Title: Mus musculus Arid5b (AT-rich interactive domain-containing protein 5B)

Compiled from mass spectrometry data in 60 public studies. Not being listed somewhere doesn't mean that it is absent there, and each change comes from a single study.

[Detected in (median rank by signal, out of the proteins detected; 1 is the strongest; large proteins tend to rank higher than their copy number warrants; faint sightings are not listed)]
• embryonic stem cells  no. 3000 of 5600 (14 studies, middle half 2600 to 3800)
• pluripotent stem cells  no. 3600 of 7000 (1 study)
• intestinal crypts  no. 2700 of 4100 (1 study)
• embryonic fibroblasts  no. 3600 of 6800 (7 studies, 2300 to 5300)
• Th2 cells  no. 3700 of 7200 (1 study)
• B cells  no. 4000 of 7500 (1 study)
• hepatoma cells  no. 4500 of 8600 (1 study)
• glomeruli  no. 4900 of 9700 (1 study)
• CGR8 cells  no. 3800 of 6000 (1 study)
• Hepa 1-6 cells  no. 4400 of 7800 (1 study)
• kidney glomerulus  no. 4700 of 8800 (1 study)
• podocytes  no. 4300 of 7400 (1 study)
• glomerulus  no. 4300 of 7400 (2 studies, 4000 to 4600)
• pancreatic cancer cells  no. 4400 of 7100 (1 study)
• B16-F10 cells  no. 4600 of 7400 (1 study)
• colon epithelium (Mus musculus with Citrobacter rodentium)  no. 4300 of 6300 (1 study)
• lung fibroblasts  no. 4600 of 7100 (1 study)
• fibroblasts  no. 5000 of 7900 (1 study)
• embryo head  no. 4900 of 7400 (1 study)
• cortical neurons  no. 5600 of 8600 (1 study)

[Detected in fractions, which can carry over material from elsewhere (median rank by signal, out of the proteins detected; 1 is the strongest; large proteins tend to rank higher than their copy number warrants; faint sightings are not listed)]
• embryonic stem cells, chromatin  no. 800 of 4200 (3 studies, 340 to 1600)
• pluripotent stem cells, chromatin  no. 1000 of 5600 (1 study)
• embryonic stem cells, mitotic chromosomes  no. 800 of 3100 (1 study)
• embryonic stem cells, nucleus  no. 1900 of 6700 (1 study)

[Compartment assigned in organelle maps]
• nucleus  liver
• nuclear chromatin  E14TG2a cells
• chromatin  E14TG2a cells

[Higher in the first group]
• B cells purified from lymph nodes of adult C57BL/6 mice; anti-CD40 + IL-4 (40 h) vs naive: 4.5-fold (n=3)
• B cells purified from lymph nodes of adult C57BL/6 mice; anti-IgM + anti-CD40 (40 h) vs naive: 2.4-fold (n=3)
• B cells purified from lymph nodes of adult C57BL/6 mice; anti-IgM + anti-CD40 + IL-4 (40 h) vs naive: 2.3-fold (n=3)
• B cells purified from lymph nodes of adult C57BL/6 mice; anti-IgM + IL-4 (40 h) vs naive: 3.2-fold (n=3)
• CD8 T cells sorted from lymph nodes of P14 TCR-transgenic mice after in vitro peptide stimulation; PD184352 (2 uM) vs no inhibitor, both GP33-stimulated for 24 h: 3.1-fold (n=3)
• primary hepatocytes isolated from mouse liver, cultured; Lrrc58 siRNA B vs scramble siRNA: 1.4-fold (n=5)
• mouse MH22a hepatoma cells; tirapazamine-resistant subline (kept in 5 µM tirapazamine) vs parental line: 1.5-fold (n=3)
• mouse MIN6 pancreatic beta-cells; Tmed6 knockdown vs control: 1.7-fold (n=4)

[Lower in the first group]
• cytoplasmic fraction of bone marrow cells from INR leukemic mice co-cultured with bone marrow endothelial cells; Compound 27 Elovl1 inhibitor (5 days) vs vehicle: 1.9-fold (n=3)
• membrane fraction of bone marrow cells from INR leukemic mice co-cultured with bone marrow endothelial cells; Compound 27 Elovl1 inhibitor (7 days) vs vehicle: 6.2-fold (n=3)
• EpCAM+ colonic epithelial cells sorted from distal colon of C57BL/6 mice; C. rodentium-attached vs non-attached cells, wild-type infection at 6 dpi: 1.8-fold (n=3)
• mouse embryonic fibroblasts and early iPSC colonies during reprogramming with Yamanaka factors; day 3 vs day 0 of reprogramming, wild-type: 2.6-fold (n=3)
• mouse embryonic fibroblasts and early iPSC colonies during reprogramming with Yamanaka factors; day 3 vs day 0 of reprogramming, CYLD-deficient: 2-fold (n=3)
• mouse embryonic fibroblasts with non-phosphorylatable eIF2α (S51A, A/A); 200 nM halofuginone (5 h) vs untreated, in eIF2α A/A cells: 1.3-fold (n=2)
• mouse embryonic stem cells (E14TG2a) differentiated towards epiblast-like cells; 24 h of epiblast-like cell induction vs untreated: 2.4-fold (n=4)
• mouse embryonic stem cells (E14TG2a) differentiated towards epiblast-like cells; 48 h of epiblast-like cell induction vs untreated: quantified only in 0 min (n=4)
• epiblast-like cells differentiated for 48 h from mouse J1 embryonic stem cells vs naive mouse J1 embryonic stem cells cultured in 2i/LIF; epiblast-like cells (48 h differentiation) vs naive embryonic stem cells, both wild type: 3.2-fold (n=3)
• mouse Hepa1-6 hepatoma cells; 6-AN/Cys@ZIF-8 (24 h) vs untreated: 1.6-fold (n=4)
• RNA-crosslinked protein interface fraction (OOPS) of mouse iKras pancreatic ductal adenocarcinoma cells; Kras G12D induction (doxycycline 24 h) vs uninduced: 1.8-fold (n=6)
• back skin of adult mice; imiquimod with vehicle gel vs vehicle gel only: 2.5-fold (n=6)

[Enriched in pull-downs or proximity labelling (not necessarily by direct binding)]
• anti-GFP pull-downs from nuclear extracts of mouse E14 embryonic stem cells; Mta2-GFP pull-down vs untagged control pull-down: quantified only in Mta2 bait (n=3, technical repeats)
• anti-GFP pull-downs from nuclear extracts of mouse E14 embryonic stem cells; Mta2-GFP pull-down vs untagged control pull-down, both after Mbd3 deletion: quantified only in Mta2 bait Mbd3 deleted (n=3, technical repeats)
• anti-FLAG pull-downs from nuclear extracts of mouse E14 embryonic stem cells; Mta3-FLAG pull-down vs untagged control pull-down: quantified only in Mta3 bait (n=3, technical repeats)
• streptavidin pull-downs from mouse embryonic stem cells stably expressing BirA* fusion proteins; BirA*-LSD1 pull-down vs BirA*-NLS, before retinoic acid: 6.3-fold (n=4)
• streptavidin pull-downs from mouse embryonic stem cells stably expressing BirA* fusion proteins; BirA*-LSD1 pull-down vs BirA*-NLS, retinoic acid for 24 h: 8.5-fold (n=4)
• streptavidin pull-downs from mouse embryonic stem cells stably expressing BirA* fusion proteins; BirA*-LSD1 pull-down vs BirA*-NLS, retinoic acid for 66 h: 11-fold (n=4)
• streptavidin pull-downs after antibody-targeted ProtA-Turbo biotinylation in mouse embryonic stem cells; H3K9me3-targeted ProtA-Turbo vs IgG-targeted control, in Suv39h wild-type cells: 2.3-fold (n=2)
• control-antibody and anti-ESRRB chromatin immunoprecipitates from crosslinked mouse E14 embryonic stem cells; anti-ESRRB IP vs control antibody IP, asynchronous cells: quantified only in Asyn ESRRB IP (n=3)

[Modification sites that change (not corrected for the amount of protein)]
• S1002 phosphorylation (Q8BM75): mouse 3T3-L1 adipocytes differentiated in culture; dexamethasone vs untreated, both insulin-stimulated: 3.5-fold higher (n=4)
• S1002 phosphorylation (Q8BM75): mouse 3T3-L1 adipocytes differentiated in culture; TNF vs untreated, both insulin-stimulated: 2.6-fold higher (n=4)
• S1002 phosphorylation (Q8BM75): mouse 3T3-L1 adipocytes differentiated in culture; dexamethasone vs untreated, both unstimulated: 6.3-fold higher (n=4)
• S1002 phosphorylation (Q8BM75): ULK1/ULK2 double knockout mouse embryonic fibroblasts; HBSS starvation (1 h) vs fed DMEM, in ULK1-re-expressing cells: 2.7-fold lower (n=5)
• S1032 phosphorylation (Q8BM75): mouse 3T3-L1 adipocytes differentiated in culture; dexamethasone vs untreated, both insulin-stimulated: 1.6-fold higher (n=4)
• S1032 phosphorylation (Q8BM75): mouse 3T3-L1 adipocytes differentiated in culture; TNF vs untreated, both insulin-stimulated: 1.7-fold higher (n=4)
• S1032 phosphorylation (Q8BM75): mouse 3T3-L1 adipocytes differentiated in culture; TNF vs untreated, both unstimulated: 1.7-fold higher (n=4)
• S1032 phosphorylation (Q8BM75): ULK1/ULK2 double knockout mouse embryonic fibroblasts; HBSS starvation (1 h) vs fed DMEM, in ULK1-re-expressing cells: 1.9-fold lower (n=5)
• S1032 phosphorylation (Q8BM75): mouse embryonic stem cells (E14TG2a) differentiated towards epiblast-like cells; 72 h of epiblast-like cell induction vs untreated: quantified only in 0 min (n=4)
• S1032 phosphorylation (Q8BM75): hippocampus of adult male C57BL/6N mice; pilocarpine-induced status epilepticus vs mock treatment, both 4 h after, diazepam given to both: 1.5-fold higher (n=4)
• S264 phosphorylation (Q8BM75): ULK1/ULK2 double knockout mouse embryonic fibroblasts; HBSS starvation (1 h) vs fed DMEM, in ULK1-re-expressing cells: 2.6-fold lower (n=5)
• S264 phosphorylation (Q8BM75): hippocampus of adult male C57BL/6N mice; pilocarpine-induced status epilepticus vs mock treatment, both 4 h after, diazepam given to both: 1.5-fold higher (n=4)
• S526 phosphorylation (Q8BM75): hippocampus of adult male C57BL/6N mice; pilocarpine-induced status epilepticus vs mock treatment, both 4 h after, diazepam given to both: 1.5-fold higher (n=4)
• S526 phosphorylation (Q8BM75): hippocampus of adult male C57BL/6N mice; pilocarpine-induced status epilepticus vs mock treatment, both 24 h after, diazepam given to both: 1.3-fold higher (n=4)
• S544 phosphorylation (Q8BM75): ULK1/ULK2 double knockout mouse embryonic fibroblasts; HBSS starvation (1 h) vs fed DMEM, in ULK1-re-expressing cells: 1.8-fold lower (n=5)
• S566 phosphorylation (Q8BM75): ULK1/ULK2 double knockout mouse embryonic fibroblasts; HBSS starvation (1 h) vs fed DMEM, in ULK1-re-expressing cells: 2.2-fold lower (n=5)
• S585 phosphorylation (Q8BM75): ULK1/ULK2 double knockout mouse embryonic fibroblasts; HBSS starvation (1 h) vs fed DMEM, in ULK1-re-expressing cells: 1.7-fold lower (n=5)
• S585 phosphorylation (Q8BM75): mouse embryonic stem cells (E14TG2a) differentiated towards epiblast-like cells; 72 h of epiblast-like cell induction vs untreated: 15-fold lower (n=4)
• S688 phosphorylation (Q8BM75): ULK1/ULK2 double knockout mouse embryonic fibroblasts; HBSS starvation (1 h) vs fed DMEM, in ULK1-re-expressing cells: 2.3-fold lower (n=5)
• S688 phosphorylation (Q8BM75): mouse embryonic stem cells grown in SILAC medium; etoposide (0.5 µM, 4 h) vs untreated: 3.6-fold lower (n=2)
• S958 phosphorylation (Q8BM75): ULK1/ULK2 double knockout mouse embryonic fibroblasts; HBSS starvation (1 h) vs fed DMEM, in ULK1-re-expressing cells: 2.5-fold lower (n=5)